Pseudomonas aeruginosa Putative enoyl-CoA hydratase/isomerase (PA14_41950) [A0A0H2Z9S4]

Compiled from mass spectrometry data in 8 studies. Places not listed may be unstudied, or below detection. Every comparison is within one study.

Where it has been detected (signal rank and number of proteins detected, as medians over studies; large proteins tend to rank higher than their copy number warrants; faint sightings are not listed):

- pellicle biofilm  no. 140 of 1800 (1 study)
- cultured cells  no. 620 of 2600 (7 studies, 450 to 1400)

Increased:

- SsoPox W263I lactonase vs inactive SsoPox 5A8, in Pseudomonas aeruginosa PA14 cultures: 3.5x (n=4)
- SsoPox W263I plus GcL lactonases vs inactive SsoPox 5A8, in Pseudomonas aeruginosa PA14 cultures: 4.1x (n=4)